## TMED7-TICAM2 – Protein TMED7-TICAM2, Homo sapiens

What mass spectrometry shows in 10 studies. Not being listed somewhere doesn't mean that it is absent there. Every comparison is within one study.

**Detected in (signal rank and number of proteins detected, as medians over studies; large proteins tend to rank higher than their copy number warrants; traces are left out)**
  sperm: #1100 of 2400 (2 studies, 710 to 1500)
  GSC456 glioblastoma stem cells: #2900 of 7000 (1 study)
  NALM-6 cells: #4200 of 8100 (1 study)
  osteoblasts: #3900 of 7100 (1 study)
  bone marrow mesenchymal stem cells: #4300 of 7100 (1 study)
  K562 cells: #4700 of 8100 (1 study)
  giant cell tumor of bone cells: #4900 of 7000 (1 study)

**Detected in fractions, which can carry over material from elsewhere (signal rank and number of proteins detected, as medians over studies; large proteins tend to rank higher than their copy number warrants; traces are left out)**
  HEK293T cells, mitochondria: #650 of 2900 (1 study)
  appendix, lysosome-enriched fraction: #620 of 2100 (1 study)

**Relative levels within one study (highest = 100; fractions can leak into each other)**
  MDA-MB-231 cells 100, SUM185PE cells 97, HCC2157 cells 91, MDA-MB-453 cells 68, down to HCC1599 cells 41
  COG-LL-356h cells 100, COG-LL-402h cells 74, COG-LL-394h cells 47, REH cells 46, down to BE-13 cells 4

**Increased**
  YRDC knockdown vs control knockdown, both in high threonine medium — human GSC456 glioblastoma stem cells — 1.4-fold (n=4)
  E326K GCase overexpression vs empty vector — human Flp-In T-REx HEK293 cells inducibly expressing V5-FLAG-tagged GCase or empty vector — 1.7-fold (n=2)